## Cavia porcellus CARNMT1 (N2227 domain-containing protein)

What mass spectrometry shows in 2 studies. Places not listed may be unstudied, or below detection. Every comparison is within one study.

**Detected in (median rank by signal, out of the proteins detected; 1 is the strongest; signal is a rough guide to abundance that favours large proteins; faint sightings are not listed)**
retina — no. 3000 of 6600 (1 study)
choroid — no. 3100 of 6700 (1 study)

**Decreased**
aortic constriction plus isoproterenol heart failure vs sham control [left ventricle free wall of guinea pig hearts]: 1.5-fold (n=4)